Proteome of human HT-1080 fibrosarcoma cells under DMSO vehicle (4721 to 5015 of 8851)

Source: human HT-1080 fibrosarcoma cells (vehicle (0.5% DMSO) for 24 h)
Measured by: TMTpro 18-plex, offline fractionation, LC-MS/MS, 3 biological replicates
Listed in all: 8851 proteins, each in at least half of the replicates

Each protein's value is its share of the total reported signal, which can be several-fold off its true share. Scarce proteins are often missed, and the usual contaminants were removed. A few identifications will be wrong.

TFAP4 (Transcription factor AP-4) — 16 ppm
ATF7IP (Activating transcription factor 7-interacting protein 1) — 16 ppm
ICE1 (Little elongation complex subunit 1) — 16 ppm
TIMM23 (Mitochondrial import inner membrane translocase subunit Tim23) — 16 ppm
COQ8A (Atypical kinase COQ8A, mitochondrial) — 16 ppm
CLSTN1 (Calsyntenin-1) — 16 ppm
DDHD2 (Triacylglycerol hydrolase DDHD2) — 16 ppm
LRP12 (Low-density lipoprotein receptor-related protein 12) — 16 ppm
MRPL54 (Large ribosomal subunit protein mL54) — 16 ppm
DPH2 (2-(3-amino-3-carboxypropyl)histidine synthase subunit 2) — 16 ppm
NRDE2 (Nuclear exosome regulator NRDE2) — 16 ppm
EPB41L1 (Isoform of Q9H4G0, Erythrocyte membrane protein band 4.1 like 1) — 16 ppm
YBEY (Endoribonuclease YbeY) — 16 ppm
TMEM208 (Transmembrane protein 208) — 16 ppm
UBR3 (E3 ubiquitin-protein ligase UBR3) — 16 ppm
GLIPR1 (Glioma pathogenesis-related protein 1) — 16 ppm
CDC25B (M-phase inducer phosphatase 2) — 16 ppm
GPRIN1 (G protein-regulated inducer of neurite outgrowth 1) — 16 ppm
PMM1 (Phosphomannomutase 1) — 16 ppm
NFX1 (Transcriptional repressor NF-X1) — 16 ppm
UBL4A (Isoform of P11441, Ubiquitin-like protein 4A) — 16 ppm
MICU2 (Calcium uptake protein 2, mitochondrial) — 16 ppm
TMEM19 (Transmembrane protein 19) — 16 ppm
MEAF6 (Chromatin modification-related protein MEAF6) — 16 ppm
TMEM237 (Transmembrane protein 237) — 16 ppm
HDDC3 (Guanosine-3',5'-bis(diphosphate) 3'-pyrophosphohydrolase MESH1) — 15 ppm
MIB1 (E3 ubiquitin-protein ligase MIB1) — 15 ppm
ZWINT (Outer kinetochore KNL1 complex subunit ZWINT) — 15 ppm
HRAS (GTPase HRas) — 15 ppm
PEX1 (Peroxisomal ATPase PEX1) — 15 ppm
BCL2L1 (Isoform of Q07817, Bcl-2-like protein 1) — 15 ppm
ZNF143 (Zinc finger protein 143) — 15 ppm
INO80 (Chromatin-remodeling ATPase INO80) — 15 ppm
DNAAF10 (Dynein axonemal assembly factor 10) — 15 ppm
SNAPC4 (snRNA-activating protein complex subunit 4) — 15 ppm
PXMP2 (Peroxisomal membrane protein 2) — 15 ppm
CHSY3 (Chondroitin sulfate synthase 3) — 15 ppm
NGRN (Neugrin) — 15 ppm
CHLSN (Protein cholesin) — 15 ppm
LIG4 (DNA ligase 4) — 15 ppm
TNIK (TRAF2 and NCK-interacting protein kinase) — 15 ppm
CTU2 (Isoform of Q2VPK5, Cytoplasmic tRNA 2-thiolation protein 2) — 15 ppm
OFD1 (Centriole and centriolar satellite protein OFD1) — 15 ppm
OSBPL1A (Oxysterol-binding protein-related protein 1) — 15 ppm
THEM6 (Protein THEM6) — 15 ppm
FSAF1 (40S small subunit processome assembly factor 1) — 15 ppm
RAB11FIP1 (Rab11 family-interacting protein 1) — 15 ppm
SELENOS (Selenoprotein S) — 15 ppm
ERICH1 (Glutamate-rich protein 1) — 15 ppm
GSTT2 (Glutathione S-transferase theta-2) — 15 ppm
CACTIN (Splicing factor Cactin) — 15 ppm
UBXN6 (UBX domain-containing protein 6) — 15 ppm
CRBN (Isoform of Q96SW2, Protein cereblon) — 15 ppm
POLR2M (DNA-directed RNA polymerase II subunit GRINL1A) — 15 ppm
TUBGCP5 (Isoform of Q96RT8, Gamma-tubulin complex component) — 15 ppm
NOPCHAP1 (NOP protein chaperone 1) — 15 ppm
STBD1 (Starch-binding domain-containing protein 1) — 15 ppm
GTF2E2 (Transcription initiation factor IIE subunit beta) — 15 ppm
RPAP2 (Putative RNA polymerase II subunit B1 CTD phosphatase RPAP2) — 15 ppm
HJURP (Holliday junction recognition protein) — 15 ppm
MIF4GD (Isoform of A9UHW6, MIF4G domain containing) — 15 ppm
FAM111B (Serine protease FAM111B) — 15 ppm
VMA12 (Vacuolar ATPase assembly protein VMA12) — 15 ppm
TPM1 (Isoform of P09493, Tropomyosin 1) — 15 ppm
VPS13D (Intermembrane lipid transfer protein VPS13D) — 15 ppm
RPIA (Ribose-5-phosphate isomerase) — 15 ppm
TRPS1 (Zinc finger transcription factor Trps1) — 15 ppm
SNF8 (Vacuolar-sorting protein SNF8) — 15 ppm
SLC6A9 (Sodium- and chloride-dependent glycine transporter 1) — 15 ppm
TBPL1 (TATA box-binding protein-like 1) — 15 ppm
COBLL1 (Isoform of Q53SF7, Cordon-bleu WH2 repeat protein like 1) — 15 ppm
SENP6 (Sentrin-specific protease 6) — 15 ppm
EEF1AKMT4-ECE2 (EEF1AKMT4-ECE2 readthrough transcript protein) — 15 ppm
FAM114A1 (Protein NOXP20) — 15 ppm
FAR2 (Fatty acyl-CoA reductase 2) — 15 ppm
VRK2 (Serine/threonine-protein kinase VRK2) — 15 ppm
AASS (Alpha-aminoadipic semialdehyde synthase, mitochondrial) — 15 ppm
BMP2K (BMP-2-inducible protein kinase) — 15 ppm
AGPAT3 (1-acyl-sn-glycerol-3-phosphate acyltransferase gamma) — 15 ppm
TNS1 (Isoform of Q9HBL0, Tensin 1) — 15 ppm
RASSF8 (Ras association domain-containing protein 8) — 15 ppm
HPSE (Heparanase) — 15 ppm
FIGNL1 (Fidgetin-like protein 1) — 15 ppm
BLTP3A (Bridge-like lipid transfer protein family member 3A) — 15 ppm
PAXBP1 (PAX3- and PAX7-binding protein 1) — 15 ppm
CARNMT1 (Carnosine N-methyltransferase) — 15 ppm
ICMT (Protein-S-isoprenylcysteine O-methyltransferase) — 15 ppm
CABIN1 (Calcineurin-binding protein cabin-1) — 15 ppm
UNK (RING finger protein unkempt homolog) — 15 ppm
ARHGAP11A (Rho GTPase-activating protein 11A) — 15 ppm
FBXO3 (F-box only protein 3) — 15 ppm
ERCC1 (DNA excision repair protein ERCC-1) — 15 ppm
WDR41 (WD repeat-containing protein 41) — 15 ppm
PLEKHG3 (Isoform of A1L390, Pleckstrin homology and RhoGEF domain containing G3) — 15 ppm
SRXN1 (Sulfiredoxin-1) — 15 ppm
ALKBH2 (DNA oxidative demethylase ALKBH2) — 15 ppm
NPAT (Protein NPAT) — 15 ppm
CTBS (Di-N-acetylchitobiase) — 15 ppm
CEPT1 (Isoform of Q9Y6K0, Choline/ethanolamine phosphotransferase 1) — 15 ppm
TSPAN4 (Isoform of O14817, Tetraspanin 4) — 15 ppm
AP4E1 (AP-4 complex subunit epsilon-1) — 15 ppm
LCOR (Ligand-dependent corepressor) — 15 ppm
NDUFAF8 (NADH dehydrogenase [ubiquinone] 1 alpha subcomplex assembly factor 8) — 15 ppm
RANBP10 (Isoform of Q6VN20, RAN binding protein 10) — 15 ppm
SH3BP5L (SH3 domain-binding protein 5-like) — 15 ppm
KYAT3 (Kynurenine--oxoglutarate transaminase 3) — 15 ppm
PLXNA4 (Plexin-A4) — 15 ppm
WDR20 (Isoform of Q8TBZ3, WD repeat domain 20) — 15 ppm
VEPH1 (Ventricular zone-expressed PH domain-containing protein homolog 1) — 15 ppm
DUS2 (tRNA-dihydrouridine(20) synthase [NAD(P)+]-like) — 15 ppm
FHIP1B (FHF complex subunit HOOK-interacting protein 1B) — 15 ppm
NDUFB8 (NADH dehydrogenase [ubiquinone] 1 beta subcomplex subunit 8, mitochondrial) — 15 ppm
INO80E (INO80 complex subunit E) — 15 ppm
CXorf38 (Uncharacterized protein CXorf38) — 15 ppm
STX10 (Syntaxin-10) — 15 ppm
PTPRJ (Isoform of Q12913, protein-tyrosine-phosphatase) — 15 ppm
HPS5 (BLOC-2 complex member HPS5) — 15 ppm
GTF2H4 (General transcription factor IIH subunit 4) — 15 ppm
BLOC1S1 (Biogenesis of lysosome-related organelles complex 1 subunit 1) — 15 ppm
NDST1 (Bifunctional heparan sulfate N-deacetylase/N-sulfotransferase 1) — 15 ppm
TARBP2 (RISC-loading complex subunit TARBP2) — 15 ppm
UNC119 (Protein unc-119 homolog A) — 15 ppm
ZNF574 (Zinc finger protein 574) — 15 ppm
PLPP2 (Phospholipid phosphatase 2) — 15 ppm
UQCC1 (Ubiquinol-cytochrome c reductase complex assembly factor 1) — 15 ppm
MINDY3 (Ubiquitin carboxyl-terminal hydrolase MINDY-3) — 15 ppm
IREB2 (Iron-responsive element-binding protein 2) — 15 ppm
TNRC6A (Trinucleotide repeat-containing gene 6A protein) — 15 ppm
SLC25A32 (Solute carrier family 25 member 32) — 15 ppm
STC2 (Stanniocalcin-2) — 15 ppm
EPC2 (Enhancer of polycomb homolog 2) — 15 ppm
OAS3 (Isoform of Q9Y6K5, 2'-5' oligoadenylate synthase) — 15 ppm
MED9 (Mediator of RNA polymerase II transcription subunit 9) — 15 ppm
SCRN2 (Isoform of Q96FV2, Secernin 2) — 15 ppm
PRR12 (Proline-rich protein 12) — 15 ppm
RND3 (Rho-related GTP-binding protein RhoE) — 15 ppm
ACOT13 (Acyl-coenzyme A thioesterase 13) — 15 ppm
DERL2 (Derlin-2) — 15 ppm
GAS2L1 (Isoform of Q99501, Growth arrest specific 2 like 1) — 15 ppm
IGF1R (Insulin-like growth factor 1 receptor) — 15 ppm
RUSF1 (RUS family member 1) — 15 ppm
ISCA2 (Iron-sulfur cluster assembly 2 homolog, mitochondrial) — 14 ppm
CENPH (Centromere protein H) — 14 ppm
CHCHD4 (Mitochondrial intermembrane space import and assembly protein 40) — 14 ppm
GNG2 (Isoform of P59768, Guanine nucleotide-binding protein subunit gamma) — 14 ppm
DDA1 (DET1- and DDB1-associated protein 1) — 14 ppm
ZNF830 (Zinc finger protein 830) — 14 ppm
TBC1D24 (TBC1 domain family member 24) — 14 ppm
FLAD1 (FAD synthase) — 14 ppm
VTI1B (Vesicle transport through interaction with t-SNAREs homolog 1B) — 14 ppm
SMYD2 (N-lysine methyltransferase SMYD2) — 14 ppm
LPIN1 (Phosphatidate phosphatase LPIN1) — 14 ppm
SPAST (Spastin) — 14 ppm
GTF3C2 (General transcription factor 3C polypeptide 2) — 14 ppm
TANGO6 (Transport and Golgi organization protein 6 homolog) — 14 ppm
PPP2R3A (Serine/threonine-protein phosphatase 2A regulatory subunit B'' subunit alpha) — 14 ppm
LRRC14 (Leucine-rich repeat-containing protein 14) — 14 ppm
ECM1 (Extracellular matrix protein 1) — 14 ppm
TSC22D1 (TSC22 domain family protein 1) — 14 ppm
MTX3 (Metaxin-3) — 14 ppm
UXS1 (UDP-glucuronic acid decarboxylase 1) — 14 ppm
AURKB (Aurora kinase B) — 14 ppm
CCNL1 (Cyclin-L1) — 14 ppm
SATB1 (DNA-binding protein SATB1) — 14 ppm
FSD1 (Fibronectin type III and SPRY domain-containing protein 1) — 14 ppm
FADS2 (Acyl-CoA 6-desaturase) — 14 ppm
C9orf40 (Uncharacterized protein C9orf40) — 14 ppm
AGO3 (Protein argonaute-3) — 14 ppm
MIGA1 (Isoform of Q8NAN2, Mitoguardin 1) — 14 ppm
GGA1 (ADP-ribosylation factor-binding protein GGA1) — 14 ppm
RASSF3 (Ras association domain-containing protein 3) — 14 ppm
ZCCHC3 (Zinc finger CCHC domain-containing protein 3) — 14 ppm
UBE2L6 (Ubiquitin/ISG15-conjugating enzyme E2 L6) — 14 ppm
TSC1 (Hamartin) — 14 ppm
C3orf38 (Uncharacterized protein C3orf38) — 14 ppm
SLC6A6 (Isoform of P31641, Transporter) — 14 ppm
TP53BP2 (Apoptosis-stimulating of p53 protein 2) — 14 ppm
SRC (Proto-oncogene tyrosine-protein kinase Src) — 14 ppm
PIH1D1 (PIH1 domain-containing protein 1) — 14 ppm
COMTD1 (Catechol O-methyltransferase domain-containing protein 1) — 14 ppm
PURA (Transcriptional activator protein Pur-alpha) — 14 ppm
TPM2 (Tropomyosin beta chain) — 14 ppm
FARS2 (Phenylalanine--tRNA ligase, mitochondrial) — 14 ppm
TSR2 (Pre-rRNA-processing protein TSR2 homolog) — 14 ppm
MBD4 (Methyl-CpG-binding domain protein 4) — 14 ppm
IFT172 (Intraflagellar transport protein 172 homolog) — 14 ppm
BLM (RecQ-like DNA helicase BLM) — 14 ppm
ZNF281 (Zinc finger protein 281) — 14 ppm
COX14 (Cytochrome c oxidase assembly protein COX14) — 14 ppm
MARCHF6 (E3 ubiquitin-protein ligase MARCHF6) — 14 ppm
RETREG2 (Reticulophagy regulator 2) — 14 ppm
IRAK1 (Interleukin-1 receptor-associated kinase 1) — 14 ppm
GTPBP2 (GTP-binding protein 2) — 14 ppm
CD99 (CD99 antigen) — 14 ppm
GHDC (GH3 domain-containing protein) — 14 ppm
CEBPG (CCAAT/enhancer-binding protein gamma) — 14 ppm
NEURL4 (Neuralized-like protein 4) — 14 ppm
RCOR3 (REST corepressor 3) — 14 ppm
RMC1 (Regulator of MON1-CCZ1 complex) — 14 ppm
CNTN4 (Contactin-4) — 14 ppm
METTL26 (Methyltransferase-like 26) — 14 ppm
ATXN3 (Isoform of P54252, ubiquitinyl hydrolase 1) — 14 ppm
GEMIN2 (Gem-associated protein 2) — 14 ppm
NFRKB (Nuclear factor related to kappa-B-binding protein) — 14 ppm
DTL (Denticleless protein homolog) — 14 ppm
TBL1X (F-box-like/WD repeat-containing protein TBL1X) — 14 ppm
HIF1AN (Hypoxia-inducible factor 1-alpha inhibitor) — 14 ppm
AEBP2 (Zinc finger protein AEBP2) — 14 ppm
MFAP3 (Microfibril-associated glycoprotein 3) — 14 ppm
FAM210A (Protein FAM210A) — 14 ppm
SLC35F2 (Solute carrier family 35 member F2) — 14 ppm
SIPA1 (Signal-induced proliferation-associated protein 1) — 14 ppm
CYBC1 (Cytochrome b-245 chaperone 1) — 14 ppm
ING2 (Inhibitor of growth protein 2) — 14 ppm
F11R (Junctional adhesion molecule A) — 14 ppm
BICD1 (Protein bicaudal D homolog 1) — 14 ppm
PI4KB (Isoform of Q9UBF8, Phosphatidylinositol 4-kinase beta) — 14 ppm
TMEM185B (Transmembrane protein 185B) — 14 ppm
PAPPA (Pappalysin-1) — 14 ppm
ANGEL2 (Protein angel homolog 2) — 14 ppm
SELENOT (Thioredoxin reductase-like selenoprotein T) — 14 ppm
RBPJ (Recombining binding protein suppressor of hairless) — 14 ppm
HNRNPC (Isoform of P07910, Heterogeneous nuclear ribonucleoprotein C) — 14 ppm
KDM6A (Isoform of O15550, [histone H3]-trimethyl-L-lysine(27) demethylase) — 14 ppm
SEC11C (Signal peptidase complex catalytic subunit SEC11C) — 14 ppm
TEX264 (Testis-expressed protein 264) — 14 ppm
CRYAB (Alpha-crystallin B chain) — 14 ppm
MAN2A2 (Alpha-mannosidase 2x) — 14 ppm
RHOC (Rho-related GTP-binding protein RhoC) — 14 ppm
OVCA2 (Esterase OVCA2) — 14 ppm
UCKL1 (Uridine-cytidine kinase-like 1) — 14 ppm
POMGNT1 (Isoform of Q8WZA1, Protein O-linked-mannose beta-1,2-N-acetylglucosaminyltransferase) — 14 ppm
EPHB4 (Ephrin type-B receptor 4) — 14 ppm
TBCK (TBC domain-containing protein kinase-like protein) — 14 ppm
NUDT3 (Diphosphoinositol polyphosphate phosphohydrolase 1) — 14 ppm
MT-CO1 (Cytochrome c oxidase subunit 1) — 14 ppm
GPSM1 (Isoform of Q86YR5, G protein signaling modulator 1) — 14 ppm
ACSF2 (Medium-chain acyl-CoA ligase ACSF2, mitochondrial) — 14 ppm
MED13L (Isoform of Q71F56, Mediator of RNA polymerase II transcription subunit 13) — 14 ppm
MRPL30 (Large ribosomal subunit protein uL30m) — 14 ppm
ALAD (Delta-aminolevulinic acid dehydratase) — 14 ppm
NUP42 (Nucleoporin NUP42) — 14 ppm
SARM1 (NAD(+) hydrolase SARM1) — 14 ppm
ELP6 (Elongator complex protein 6) — 14 ppm
LONP2 (Lon protease homolog 2, peroxisomal) — 14 ppm
RTN4IP1 (NAD(P)H oxidoreductase RTN4IP1, mitochondrial) — 14 ppm
DYTN (Dystrotelin) — 14 ppm
TRIM44 (Tripartite motif-containing protein 44) — 14 ppm
TBC1D10B (TBC1 domain family member 10B) — 14 ppm
ROBO1 (Roundabout homolog 1) — 14 ppm
XPR1 (Solute carrier family 53 member 1) — 14 ppm
RBPMS (Isoform of Q93062, HCG2043421, isoform CRA_c) — 14 ppm
DOCK6 (Isoform of Q96HP0, Dedicator of cytokinesis 6) — 14 ppm
SPIRE1 (Protein spire homolog 1) — 14 ppm
PCNX3 (Pecanex-like protein 3) — 13 ppm
DNAJC21 (DnaJ homolog subfamily C member 21) — 13 ppm
COQ3 (Ubiquinone biosynthesis O-methyltransferase, mitochondrial) — 13 ppm
CMC2 (COX assembly mitochondrial protein 2 homolog) — 13 ppm
WDR13 (WD repeat-containing protein 13) — 13 ppm
PRMT7 (Isoform of Q9NVM4, Protein arginine N-methyltransferase) — 13 ppm
PARP9 (Protein mono-ADP-ribosyltransferase PARP9) — 13 ppm
MON1B (Vacuolar fusion protein MON1 homolog B) — 13 ppm
TTC9C (Tetratricopeptide repeat protein 9C) — 13 ppm
SNX25 (Isoform of Q9H3E2, Sorting nexin 25) — 13 ppm
TMEM68 (DGAT1/2-independent enzyme synthesizing storage lipids) — 13 ppm
DAGLB (Diacylglycerol lipase-beta) — 13 ppm
GSTCD (Glutathione S-transferase C-terminal domain-containing protein) — 13 ppm
PARP2 (Poly [ADP-ribose] polymerase 2) — 13 ppm
UEVLD (Ubiquitin-conjugating enzyme E2 variant 3) — 13 ppm
LATS1 (Serine/threonine-protein kinase LATS1) — 13 ppm
SKA2 (Spindle and kinetochore-associated protein 2) — 13 ppm
RIC8B (Chaperone Ric-8B) — 13 ppm
PIGG (GPI ethanolamine phosphate transferase 2, catalytic subunit) — 13 ppm
LPGAT1 (Acyl-CoA:lysophosphatidylglycerol acyltransferase 1) — 13 ppm
PLCB4 (Isoform of Q15147, 1-phosphatidylinositol 4,5-bisphosphate phosphodiesterase) — 13 ppm
WASF1 (Actin-binding protein WASF1) — 13 ppm
GON7 (EKC/KEOPS complex subunit GON7) — 13 ppm
HACD2 (Very-long-chain (3R)-3-hydroxyacyl-CoA dehydratase 2) — 13 ppm
SAP130 (Histone deacetylase complex subunit SAP130) — 13 ppm
SHMT1 (Serine hydroxymethyltransferase, cytosolic) — 13 ppm
CEP192 (Centrosomal protein of 192 kDa) — 13 ppm
UBA7 (Ubiquitin-like modifier-activating enzyme 7) — 13 ppm
RSL24D1 (Probable ribosome biogenesis protein RLP24) — 13 ppm
TMEM161A (Transmembrane protein 161A) — 13 ppm
RAP1A (Ras-related protein Rap-1A) — 13 ppm
UXT (Protein UXT) — 13 ppm
TXNL4B (Thioredoxin-like protein 4B) — 13 ppm
FAM234A (Protein FAM234A) — 13 ppm
PRKAB1 (5'-AMP-activated protein kinase subunit beta-1) — 13 ppm
CCNA2 (Cyclin-A2) — 13 ppm
PHACTR2 (Isoform of O75167, Phosphatase and actin regulator) — 13 ppm
ATF6 (Isoform of P18850, Activating transcription factor 6) — 13 ppm
HPS3 (BLOC-2 complex member HPS3) — 13 ppm
CORO2A (Coronin-2A) — 13 ppm
UBP1 (Upstream-binding protein 1) — 13 ppm